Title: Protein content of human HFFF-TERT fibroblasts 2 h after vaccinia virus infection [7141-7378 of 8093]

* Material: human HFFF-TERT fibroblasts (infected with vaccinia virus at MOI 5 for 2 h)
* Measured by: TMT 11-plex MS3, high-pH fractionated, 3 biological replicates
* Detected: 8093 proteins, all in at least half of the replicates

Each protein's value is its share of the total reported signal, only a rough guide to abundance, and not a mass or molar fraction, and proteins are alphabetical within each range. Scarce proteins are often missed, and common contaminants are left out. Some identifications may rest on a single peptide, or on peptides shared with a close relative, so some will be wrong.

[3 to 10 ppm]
{"gene_name": "ABHD2", "protein_name": "Monoacylglycerol lipase ABHD2", "organism": "Homo sapiens"}
{"gene_name": "ABHD6", "protein_name": "Monoacylglycerol lipase ABHD6", "organism": "Homo sapiens"}
{"gene_name": "ABRACL", "protein_name": "Costars family protein ABRACL", "organism": "Homo sapiens"}
{"gene_name": "ADAM15", "protein_name": "Disintegrin and metalloproteinase domain-containing protein 15", "organism": "Homo sapiens"}
{"gene_name": "ADAMTSL4", "protein_name": "ADAMTS-like protein 4", "organism": "Homo sapiens"}
{"gene_name": "AMDHD2", "protein_name": "N-acetylglucosamine-6-phosphate deacetylase", "organism": "Homo sapiens"}
{"gene_name": "ANKRD13D", "protein_name": "Ankyrin repeat domain-containing protein 13D", "organism": "Homo sapiens"}
{"gene_name": "AP1AR", "protein_name": "AP-1 complex-associated regulatory protein", "organism": "Homo sapiens"}
{"gene_name": "APBA2", "protein_name": "Amyloid-beta A4 precursor protein-binding family A member 2", "organism": "Homo sapiens"}
{"gene_name": "APPBP2", "protein_name": "Amyloid protein-binding protein 2", "organism": "Homo sapiens"}
{"gene_name": "APTX", "protein_name": "Aprataxin", "organism": "Homo sapiens"}
{"gene_name": "ARHGAP39", "protein_name": "Rho GTPase-activating protein 39", "organism": "Homo sapiens"}
{"gene_name": "ARL6IP1", "protein_name": "ADP-ribosylation factor-like protein 6-interacting protein 1", "organism": "Homo sapiens"}
{"gene_name": "ARV1", "protein_name": "Protein ARV1", "organism": "Homo sapiens"}
{"gene_name": "AS3MT", "protein_name": "Arsenite methyltransferase", "organism": "Homo sapiens"}
{"gene_name": "ASF1B", "protein_name": "Histone chaperone ASF1B", "organism": "Homo sapiens"}
{"gene_name": "ASXL3", "protein_name": "Putative Polycomb group protein ASXL3", "organism": "Homo sapiens"}
{"gene_name": "ATR", "protein_name": "Serine/threonine-protein kinase ATR", "organism": "Homo sapiens"}
{"gene_name": "ATXN7", "protein_name": "Ataxin-7", "organism": "Homo sapiens"}
{"gene_name": "B3GAT3", "protein_name": "Galactosylgalactosylxylosylprotein 3-beta-glucuronosyltransferase 3", "organism": "Homo sapiens"}
{"gene_name": "BEND3", "protein_name": "BEN domain-containing protein 3", "organism": "Homo sapiens"}
{"gene_name": "BRCA2", "protein_name": "Breast cancer type 2 susceptibility protein", "organism": "Homo sapiens"}
{"gene_name": "BTBD10", "protein_name": "BTB/POZ domain-containing protein 10", "organism": "Homo sapiens"}
{"gene_name": "BTN3A1", "protein_name": "Butyrophilin subfamily 3 member A1", "organism": "Homo sapiens"}
{"gene_name": "C14orf119", "protein_name": "Uncharacterized protein C14orf119", "organism": "Homo sapiens"}
{"gene_name": "C1S", "protein_name": "Complement C1s subcomponent", "organism": "Homo sapiens"}
{"gene_name": "C6orf89", "protein_name": "Bombesin receptor-activated protein C6orf89", "organism": "Homo sapiens"}
{"gene_name": "CA12", "protein_name": "Carbonic anhydrase 12", "organism": "Homo sapiens"}
{"gene_name": "CACNB2", "protein_name": "Voltage-dependent L-type calcium channel subunit beta-2", "organism": "Homo sapiens"}
{"gene_name": "CAPS", "protein_name": "Calcyphosin", "organism": "Homo sapiens"}
{"gene_name": "CARD9", "protein_name": "Caspase recruitment domain-containing protein 9", "organism": "Homo sapiens"}
{"gene_name": "CCDC82", "protein_name": "Coiled-coil domain-containing protein 82", "organism": "Homo sapiens"}
{"gene_name": "CCDC92", "protein_name": "Coiled-coil domain-containing protein 92", "organism": "Homo sapiens"}
{"gene_name": "CCM2", "protein_name": "Cerebral cavernous malformations 2 protein", "organism": "Homo sapiens"}
{"gene_name": "CD320", "protein_name": "CD320 antigen", "organism": "Homo sapiens"}
{"gene_name": "CDAN1", "protein_name": "Codanin-1", "organism": "Homo sapiens"}
{"gene_name": "CDK2AP1", "protein_name": "Cyclin-dependent kinase 2-associated protein 1", "organism": "Homo sapiens"}
{"gene_name": "CDK5RAP1", "protein_name": "Mitochondrial tRNA methylthiotransferase CDK5RAP1", "organism": "Homo sapiens"}
{"gene_name": "CENPN", "protein_name": "Centromere protein N", "organism": "Homo sapiens"}
{"gene_name": "CENPQ", "protein_name": "Centromere protein Q", "organism": "Homo sapiens"}
{"gene_name": "CENPT", "protein_name": "Centromere protein T", "organism": "Homo sapiens"}
{"gene_name": "CEP112", "protein_name": "Centrosomal protein of 112 kDa", "organism": "Homo sapiens"}
{"gene_name": "CEP76", "protein_name": "Centrosomal protein of 76 kDa", "organism": "Homo sapiens"}
{"gene_name": "CFLAR", "protein_name": "CASP8 and FADD-like apoptosis regulator", "organism": "Homo sapiens"}
{"gene_name": "CHAC2", "protein_name": "Glutathione-specific gamma-glutamylcyclotransferase 2", "organism": "Homo sapiens"}
{"gene_name": "CLIP4", "protein_name": "CAP-Gly domain-containing linker protein 4", "organism": "Homo sapiens"}
{"gene_name": "CLOCK", "protein_name": "Circadian locomoter output cycles protein kaput", "organism": "Homo sapiens"}
{"gene_name": "CLUAP1", "protein_name": "Clusterin-associated protein 1", "organism": "Homo sapiens"}
{"gene_name": "COA1", "protein_name": "Cytochrome c oxidase assembly factor 1 homolog", "organism": "Homo sapiens"}
{"gene_name": "CP", "protein_name": "Ceruloplasmin", "organism": "Homo sapiens"}
{"gene_name": "CPT1C", "protein_name": "Palmitoyl thioesterase CPT1C", "organism": "Homo sapiens"}
{"gene_name": "CSNK1G1", "protein_name": "Casein kinase I isoform gamma-1", "organism": "Homo sapiens"}
{"gene_name": "CTU1", "protein_name": "Cytoplasmic tRNA 2-thiolation protein 1", "organism": "Homo sapiens"}
{"gene_name": "CYBA", "protein_name": "Cytochrome b-245 light chain", "organism": "Homo sapiens"}
{"gene_name": "DAZAP2", "protein_name": "DAZ-associated protein 2", "organism": "Homo sapiens"}
{"gene_name": "DDX60L", "protein_name": "Probable ATP-dependent RNA helicase DDX60-like", "organism": "Homo sapiens"}
{"gene_name": "DENND6A", "protein_name": "Protein DENND6A", "organism": "Homo sapiens"}
{"gene_name": "DERL1", "protein_name": "Derlin-1", "organism": "Homo sapiens"}
{"gene_name": "DGKQ", "protein_name": "Diacylglycerol kinase theta", "organism": "Homo sapiens"}
{"gene_name": "DISC1", "protein_name": "Disrupted in schizophrenia 1 protein", "organism": "Homo sapiens"}
{"gene_name": "DNAAF2", "protein_name": "Protein kintoun", "organism": "Homo sapiens"}
{"gene_name": "DNAH7", "protein_name": "Dynein axonemal heavy chain 7", "organism": "Homo sapiens"}
{"gene_name": "DNAJC24", "protein_name": "DnaJ homolog subfamily C member 24", "organism": "Homo sapiens"}
{"gene_name": "DNLZ", "protein_name": "DNL-type zinc finger protein", "organism": "Homo sapiens"}
{"gene_name": "DTX2", "protein_name": "Probable E3 ubiquitin-protein ligase DTX2", "organism": "Homo sapiens"}
{"gene_name": "DVL1", "protein_name": "Segment polarity protein dishevelled homolog DVL-1", "organism": "Homo sapiens"}
{"gene_name": "EEF2KMT", "protein_name": "Protein-lysine N-methyltransferase EEF2KMT", "organism": "Homo sapiens"}
{"gene_name": "EIF1AY", "protein_name": "Eukaryotic translation initiation factor 1A, Y-chromosomal", "organism": "Homo sapiens"}
{"gene_name": "EIF2AK1", "protein_name": "Eukaryotic translation initiation factor 2-alpha kinase 1", "organism": "Homo sapiens"}
{"gene_name": "ERCC8", "protein_name": "DNA excision repair protein ERCC-8", "organism": "Homo sapiens"}
{"gene_name": "EXOC3L4", "protein_name": "Exocyst complex component 3-like protein 4", "organism": "Homo sapiens"}
{"gene_name": "FAM167A", "protein_name": "Protein FAM167A", "organism": "Homo sapiens"}
{"gene_name": "FAM168B", "protein_name": "Myelin-associated neurite-outgrowth inhibitor", "organism": "Homo sapiens"}
{"gene_name": "FBXO44", "protein_name": "F-box only protein 44", "organism": "Homo sapiens"}
{"gene_name": "FBXO45", "protein_name": "F-box/SPRY domain-containing protein 1", "organism": "Homo sapiens"}
{"gene_name": "FUCA1", "protein_name": "Tissue alpha-L-fucosidase", "organism": "Homo sapiens"}
{"gene_name": "GALT", "protein_name": "Galactose-1-phosphate uridylyltransferase", "organism": "Homo sapiens"}
{"gene_name": "GATAD1", "protein_name": "GATA zinc finger domain-containing protein 1", "organism": "Homo sapiens"}
{"gene_name": "GDF15", "protein_name": "Growth/differentiation factor 15", "organism": "Homo sapiens"}
{"gene_name": "GJC1", "protein_name": "Gap junction gamma-1 protein", "organism": "Homo sapiens"}
{"gene_name": "GLRX2", "protein_name": "Glutaredoxin-2, mitochondrial", "organism": "Homo sapiens"}
{"gene_name": "GPBP1L1", "protein_name": "Vasculin-like protein 1", "organism": "Homo sapiens"}
{"gene_name": "GRPEL2", "protein_name": "GrpE protein homolog 2, mitochondrial", "organism": "Homo sapiens"}
{"gene_name": "HDDC3", "protein_name": "Guanosine-3',5'-bis(diphosphate) 3'-pyrophosphohydrolase MESH1", "organism": "Homo sapiens"}
{"gene_name": "HEXIM2", "protein_name": "Protein HEXIM2", "organism": "Homo sapiens"}
{"gene_name": "HIC1", "protein_name": "Hypermethylated in cancer 1 protein", "organism": "Homo sapiens"}
{"gene_name": "HTRA3", "protein_name": "Serine protease HTRA3", "organism": "Homo sapiens"}
{"gene_name": "IFFO2", "protein_name": "Intermediate filament family orphan 2", "organism": "Homo sapiens"}
{"gene_name": "IFT43", "protein_name": "Intraflagellar transport protein 43 homolog", "organism": "Homo sapiens"}
{"gene_name": "IFT88", "protein_name": "Intraflagellar transport protein 88 homolog", "organism": "Homo sapiens"}
{"gene_name": "IGFBP5", "protein_name": "Insulin-like growth factor-binding protein 5", "organism": "Homo sapiens"}
{"gene_name": "ITPRIPL2", "protein_name": "Inositol 1,4,5-trisphosphate receptor-interacting protein-like 2", "organism": "Homo sapiens"}
{"gene_name": "KAT6B", "protein_name": "Histone acetyltransferase KAT6B", "organism": "Homo sapiens"}
{"gene_name": "KATNIP", "protein_name": "Katanin-interacting protein", "organism": "Homo sapiens"}
{"gene_name": "KCTD1", "protein_name": "BTB/POZ domain-containing protein KCTD1", "organism": "Homo sapiens"}
{"gene_name": "KIAA0232", "protein_name": "Uncharacterized protein KIAA0232", "organism": "Homo sapiens"}
{"gene_name": "KLF4", "protein_name": "Krueppel-like factor 4", "organism": "Homo sapiens"}
{"gene_name": "KLHL20", "protein_name": "Kelch-like protein 20", "organism": "Homo sapiens"}
{"gene_name": "KMT2E", "protein_name": "Inactive histone-lysine N-methyltransferase 2E", "organism": "Homo sapiens"}
{"gene_name": "L2HGDH", "protein_name": "L-2-hydroxyglutarate dehydrogenase, mitochondrial", "organism": "Homo sapiens"}
{"gene_name": "L3MBTL2", "protein_name": "Lethal(3)malignant brain tumor-like protein 2", "organism": "Homo sapiens"}
{"gene_name": "LIMD2", "protein_name": "LIM domain-containing protein 2", "organism": "Homo sapiens"}
{"gene_name": "LIN52", "protein_name": "Protein lin-52 homolog", "organism": "Homo sapiens"}
{"gene_name": "LRP1B", "protein_name": "Low-density lipoprotein receptor-related protein 1B", "organism": "Homo sapiens"}
{"gene_name": "LRRC17", "protein_name": "Leucine-rich repeat-containing protein 17", "organism": "Homo sapiens"}
{"gene_name": "LYRM7", "protein_name": "Complex III assembly factor LYRM7", "organism": "Homo sapiens"}
{"gene_name": "MAMLD1", "protein_name": "Mastermind-like domain-containing protein 1", "organism": "Homo sapiens"}
{"gene_name": "MAP3K1", "protein_name": "Mitogen-activated protein kinase kinase kinase 1", "organism": "Homo sapiens"}
{"gene_name": "MBOAT2", "protein_name": "Membrane-bound glycerophospholipid O-acyltransferase 2", "organism": "Homo sapiens"}
{"gene_name": "MBTPS2", "protein_name": "Membrane-bound transcription factor site-2 protease", "organism": "Homo sapiens"}
{"gene_name": "MDM1", "protein_name": "Nuclear protein MDM1", "organism": "Homo sapiens"}
{"gene_name": "MED19", "protein_name": "Mediator of RNA polymerase II transcription subunit 19", "organism": "Homo sapiens"}
{"gene_name": "MEST", "protein_name": "Mesoderm-specific transcript homolog protein", "organism": "Homo sapiens"}
{"gene_name": "MFSD4B", "protein_name": "Sodium-dependent glucose transporter 1", "organism": "Homo sapiens"}
{"gene_name": "MGP", "protein_name": "Matrix Gla protein", "organism": "Homo sapiens"}
{"gene_name": "MIGA2", "protein_name": "Mitoguardin 2", "organism": "Homo sapiens"}
{"gene_name": "MOCS1", "protein_name": "Molybdenum cofactor biosynthesis protein 1", "organism": "Homo sapiens"}
{"gene_name": "MPDU1", "protein_name": "Mannose-P-dolichol utilization defect 1 protein", "organism": "Homo sapiens"}
{"gene_name": "MPLKIP", "protein_name": "M-phase-specific PLK1-interacting protein", "organism": "Homo sapiens"}
{"gene_name": "MPV17", "protein_name": "Mitochondrial inner membrane protein Mpv17", "organism": "Homo sapiens"}
{"gene_name": "MRPS18C", "protein_name": "Small ribosomal subunit protein bS18m", "organism": "Homo sapiens"}
{"gene_name": "MRPS2", "protein_name": "Small ribosomal subunit protein uS2m", "organism": "Homo sapiens"}
{"gene_name": "MSANTD2", "protein_name": "Myb/SANT-like DNA-binding domain-containing protein 2", "organism": "Homo sapiens"}
{"gene_name": "MSANTD4", "protein_name": "Myb/SANT-like DNA-binding domain-containing protein 4", "organism": "Homo sapiens"}
{"gene_name": "MTCL3", "protein_name": "Microtubule cross-linking factor 3", "organism": "Homo sapiens"}
{"gene_name": "MYBL1", "protein_name": "Myb-related protein A", "organism": "Homo sapiens"}
{"gene_name": "NAA38", "protein_name": "N-alpha-acetyltransferase 38, NatC auxiliary subunit", "organism": "Homo sapiens"}
{"gene_name": "NACAD", "protein_name": "NAC-alpha domain-containing protein 1", "organism": "Homo sapiens"}
{"gene_name": "NAF1", "protein_name": "H/ACA ribonucleoprotein complex non-core subunit NAF1", "organism": "Homo sapiens"}
{"gene_name": "NEK3", "protein_name": "Serine/threonine-protein kinase Nek3", "organism": "Homo sapiens"}
{"gene_name": "NHS", "protein_name": "Actin remodeling regulator NHS", "organism": "Homo sapiens"}
{"gene_name": "NMRAL1", "protein_name": "NmrA-like family domain-containing protein 1", "organism": "Homo sapiens"}
{"gene_name": "NOL4L", "protein_name": "Nucleolar protein 4-like", "organism": "Homo sapiens"}
{"gene_name": "NOPCHAP1", "protein_name": "NOP protein chaperone 1", "organism": "Homo sapiens"}
{"gene_name": "NRBP2", "protein_name": "Nuclear receptor-binding protein 2", "organism": "Homo sapiens"}
{"gene_name": "NRG1", "protein_name": "Pro-neuregulin-1, membrane-bound isoform", "organism": "Homo sapiens"}
{"gene_name": "NUDT18", "protein_name": "8-oxo-dGDP phosphatase NUDT18", "organism": "Homo sapiens"}
{"gene_name": "NUDT19", "protein_name": "Acyl-coenzyme A diphosphatase NUDT19", "organism": "Homo sapiens"}
{"gene_name": "OMA1", "protein_name": "Metalloendopeptidase OMA1, mitochondrial", "organism": "Homo sapiens"}
{"gene_name": "OSTC", "protein_name": "Oligosaccharyltransferase complex subunit OSTC", "organism": "Homo sapiens"}
{"gene_name": "P4HA3", "protein_name": "Prolyl 4-hydroxylase subunit alpha-3", "organism": "Homo sapiens"}
{"gene_name": "PAK5", "protein_name": "Serine/threonine-protein kinase PAK 5", "organism": "Homo sapiens"}
{"gene_name": "PARS2", "protein_name": "Probable proline--tRNA ligase, mitochondrial", "organism": "Homo sapiens"}
{"gene_name": "PEX13", "protein_name": "Peroxisomal membrane protein PEX13", "organism": "Homo sapiens"}
{"gene_name": "PHETA2", "protein_name": "Sesquipedalian-2", "organism": "Homo sapiens"}
{"gene_name": "PHF8", "protein_name": "Histone lysine demethylase PHF8", "organism": "Homo sapiens"}
{"gene_name": "PIGB", "protein_name": "GPI alpha-1,2-mannosyltransferase 3", "organism": "Homo sapiens"}
{"gene_name": "PIGO", "protein_name": "GPI ethanolamine phosphate transferase 3, catalytic subunit", "organism": "Homo sapiens"}
{"gene_name": "PIGU", "protein_name": "GPI-anchor transamidase component PIGU", "organism": "Homo sapiens"}
{"gene_name": "PLEKHM1", "protein_name": "Pleckstrin homology domain-containing family M member 1", "organism": "Homo sapiens"}
{"gene_name": "POC1A", "protein_name": "POC1 centriolar protein homolog A", "organism": "Homo sapiens"}
{"gene_name": "POLR2F", "protein_name": "DNA-directed RNA polymerases I, II, and III subunit RPABC2", "organism": "Homo sapiens"}
{"gene_name": "PPP1R12B", "protein_name": "Protein phosphatase 1 regulatory subunit 12B", "organism": "Homo sapiens"}
{"gene_name": "PRIMPOL", "protein_name": "DNA-directed primase/polymerase protein", "organism": "Homo sapiens"}
{"gene_name": "PROSER1", "protein_name": "Proline and serine-rich protein 1", "organism": "Homo sapiens"}
{"gene_name": "PRR3", "protein_name": "Proline-rich protein 3", "organism": "Homo sapiens"}
{"gene_name": "PRR5L", "protein_name": "Proline-rich protein 5-like", "organism": "Homo sapiens"}
{"gene_name": "PSEN2", "protein_name": "Presenilin-2", "organism": "Homo sapiens"}
{"gene_name": "PSMC3IP", "protein_name": "Homologous-pairing protein 2 homolog", "organism": "Homo sapiens"}
{"gene_name": "PTBP2", "protein_name": "Polypyrimidine tract-binding protein 2", "organism": "Homo sapiens"}
{"gene_name": "PXDC1", "protein_name": "PX domain-containing protein 1", "organism": "Homo sapiens"}
{"gene_name": "PYGO1", "protein_name": "Pygopus homolog 1", "organism": "Homo sapiens"}
{"gene_name": "RABGGTB", "protein_name": "Geranylgeranyl transferase type-2 subunit beta", "organism": "Homo sapiens"}
{"gene_name": "RANGRF", "protein_name": "Ran guanine nucleotide release factor", "organism": "Homo sapiens"}
{"gene_name": "RFFL", "protein_name": "E3 ubiquitin-protein ligase rififylin", "organism": "Homo sapiens"}
{"gene_name": "RFK", "protein_name": "Riboflavin kinase", "organism": "Homo sapiens"}
{"gene_name": "RFXAP", "protein_name": "Regulatory factor X-associated protein", "organism": "Homo sapiens"}
{"gene_name": "RGS12", "protein_name": "Regulator of G-protein signaling 12", "organism": "Homo sapiens"}
{"gene_name": "RGS20", "protein_name": "Regulator of G-protein signaling 20", "organism": "Homo sapiens"}
{"gene_name": "RHPN2", "protein_name": "Rhophilin-2", "organism": "Homo sapiens"}
{"gene_name": "RIC1", "protein_name": "Guanine nucleotide exchange factor subunit RIC1", "organism": "Homo sapiens"}
{"gene_name": "RNF168", "protein_name": "E3 ubiquitin-protein ligase RNF168", "organism": "Homo sapiens"}
{"gene_name": "RPGRIP1L", "protein_name": "Protein fantom", "organism": "Homo sapiens"}
{"gene_name": "RPL22L1", "protein_name": "Ribosomal protein eL22-like", "organism": "Homo sapiens"}
{"gene_name": "SALL1", "protein_name": "Sal-like protein 1", "organism": "Homo sapiens"}
{"gene_name": "SCAP", "protein_name": "Sterol regulatory element-binding protein cleavage-activating protein", "organism": "Homo sapiens"}
{"gene_name": "SDHC", "protein_name": "Succinate dehydrogenase cytochrome b560 subunit, mitochondrial", "organism": "Homo sapiens"}
{"gene_name": "SFXN4", "protein_name": "Sideroflexin-4", "organism": "Homo sapiens"}
{"gene_name": "SGIP1", "protein_name": "SH3-containing GRB2-like protein 3-interacting protein 1", "organism": "Homo sapiens"}
{"gene_name": "SIRT3", "protein_name": "NAD-dependent protein deacetylase sirtuin-3, mitochondrial", "organism": "Homo sapiens"}
{"gene_name": "SIX2", "protein_name": "Homeobox protein SIX2", "organism": "Homo sapiens"}
{"gene_name": "SKIL", "protein_name": "Ski-like protein", "organism": "Homo sapiens"}
{"gene_name": "SLC25A25", "protein_name": "Mitochondrial adenyl nucleotide antiporter SLC25A25", "organism": "Homo sapiens"}
{"gene_name": "SLC25A46", "protein_name": "Mitochondrial outer membrane protein SLC25A46", "organism": "Homo sapiens"}
{"gene_name": "SLC37A4", "protein_name": "Glucose-6-phosphate exchanger SLC37A4", "organism": "Homo sapiens"}
{"gene_name": "SMC1B", "protein_name": "Structural maintenance of chromosomes protein 1B", "organism": "Homo sapiens"}
{"gene_name": "SSPN", "protein_name": "Sarcospan", "organism": "Homo sapiens"}
{"gene_name": "STK32C", "protein_name": "Serine/threonine-protein kinase 32C", "organism": "Homo sapiens"}
{"gene_name": "SULT1A3", "protein_name": "Sulfotransferase 1A3", "organism": "Homo sapiens"}
{"gene_name": "SYT11", "protein_name": "Synaptotagmin-11", "organism": "Homo sapiens"}
{"gene_name": "TAF12", "protein_name": "Transcription initiation factor TFIID subunit 12", "organism": "Homo sapiens"}
{"gene_name": "TBC1D9", "protein_name": "TBC1 domain family member 9", "organism": "Homo sapiens"}
{"gene_name": "TENM3", "protein_name": "Teneurin-3", "organism": "Homo sapiens"}
{"gene_name": "TM7SF3", "protein_name": "Transmembrane 7 superfamily member 3", "organism": "Homo sapiens"}
{"gene_name": "TMEM106A", "protein_name": "Transmembrane protein 106A", "organism": "Homo sapiens"}
{"gene_name": "TMEM143", "protein_name": "Transmembrane protein 143", "organism": "Homo sapiens"}
{"gene_name": "TMEM63A", "protein_name": "Mechanosensitive cation channel TMEM63A", "organism": "Homo sapiens"}
{"gene_name": "TMEM67", "protein_name": "Meckelin", "organism": "Homo sapiens"}
{"gene_name": "TNFRSF10A", "protein_name": "Tumor necrosis factor receptor superfamily member 10A", "organism": "Homo sapiens"}
{"gene_name": "TNFRSF12A", "protein_name": "Tumor necrosis factor receptor superfamily member 12A", "organism": "Homo sapiens"}
{"gene_name": "TNFRSF1A", "protein_name": "Tumor necrosis factor receptor superfamily member 1A", "organism": "Homo sapiens"}
{"gene_name": "TNRC6C", "protein_name": "Trinucleotide repeat-containing gene 6C protein", "organism": "Homo sapiens"}
{"gene_name": "TOX2", "protein_name": "TOX high mobility group box family member 2", "organism": "Homo sapiens"}
{"gene_name": "TPPP3", "protein_name": "Tubulin polymerization-promoting protein family member 3", "organism": "Homo sapiens"}
{"gene_name": "TRAF3IP2", "protein_name": "E3 ubiquitin ligase TRAF3IP2", "organism": "Homo sapiens"}
{"gene_name": "TRAK1", "protein_name": "Trafficking kinesin-binding protein 1", "organism": "Homo sapiens"}
{"gene_name": "TRAK2", "protein_name": "Trafficking kinesin-binding protein 2", "organism": "Homo sapiens"}
{"gene_name": "TRAPPC2", "protein_name": "Trafficking protein particle complex subunit 2", "organism": "Homo sapiens"}
{"gene_name": "TRNAU1AP", "protein_name": "tRNA selenocysteine 1-associated protein 1", "organism": "Homo sapiens"}
{"gene_name": "TRUB2", "protein_name": "Pseudouridylate synthase TRUB2, mitochondrial", "organism": "Homo sapiens"}
{"gene_name": "TSHZ3", "protein_name": "Teashirt homolog 3", "organism": "Homo sapiens"}
{"gene_name": "TSPAN9", "protein_name": "Tetraspanin-9", "organism": "Homo sapiens"}
{"gene_name": "UNC93B1", "protein_name": "Protein unc-93 homolog B1", "organism": "Homo sapiens"}
{"gene_name": "VACWR153.5", "protein_name": "Uncharacterized protein A30.5", "organism": "Vaccinia virus"}
{"gene_name": "VAMP4", "protein_name": "Vesicle-associated membrane protein 4", "organism": "Homo sapiens"}
{"gene_name": "VGLL3", "protein_name": "Transcription cofactor vestigial-like protein 3", "organism": "Homo sapiens"}
{"gene_name": "VMP1", "protein_name": "Vacuole membrane protein 1", "organism": "Homo sapiens"}
{"gene_name": "WDR24", "protein_name": "GATOR2 complex protein WDR24", "organism": "Homo sapiens"}
{"gene_name": "WHR1", "protein_name": "Winged helix repair factor 1", "organism": "Homo sapiens"}
{"gene_name": "WNT2B", "protein_name": "Protein Wnt-2b", "organism": "Homo sapiens"}
{"gene_name": "YBEY", "protein_name": "Endoribonuclease YbeY", "organism": "Homo sapiens"}
{"gene_name": "YIF1B", "protein_name": "Protein YIF1B", "organism": "Homo sapiens"}
{"gene_name": "YIPF1", "protein_name": "Protein YIPF1", "organism": "Homo sapiens"}
{"gene_name": "ZBTB17", "protein_name": "Zinc finger and BTB domain-containing protein 17", "organism": "Homo sapiens"}
{"gene_name": "ZC3H3", "protein_name": "Zinc finger CCCH domain-containing protein 3", "organism": "Homo sapiens"}
{"gene_name": "ZCRB1", "protein_name": "Zinc finger CCHC-type and RNA-binding motif-containing protein 1", "organism": "Homo sapiens"}
{"gene_name": "ZDHHC17", "protein_name": "Palmitoyltransferase ZDHHC17", "organism": "Homo sapiens"}
{"gene_name": "ZFP64", "protein_name": "Zinc finger protein 64", "organism": "Homo sapiens"}
{"gene_name": "ZHX2", "protein_name": "Zinc fingers and homeoboxes protein 2", "organism": "Homo sapiens"}
{"gene_name": "ZMAT3", "protein_name": "Zinc finger matrin-type protein 3", "organism": "Homo sapiens"}
{"gene_name": "ZMYM1", "protein_name": "Zinc finger MYM-type protein 1", "organism": "Homo sapiens"}
{"gene_name": "ZNF131", "protein_name": "Zinc finger protein 131", "organism": "Homo sapiens"}
{"gene_name": "ZNF264", "protein_name": "Zinc finger protein 264", "organism": "Homo sapiens"}
{"gene_name": "ZNF316", "protein_name": "Zinc finger protein 316", "organism": "Homo sapiens"}
{"gene_name": "ZNF407", "protein_name": "Zinc finger protein 407", "organism": "Homo sapiens"}
{"gene_name": "ZNF417", "protein_name": "Zinc finger protein 417", "organism": "Homo sapiens"}
{"gene_name": "ZNF845", "protein_name": "Zinc finger protein 845", "organism": "Homo sapiens"}
{"gene_name": "ZNF865", "protein_name": "Zinc finger protein 865", "organism": "Homo sapiens"}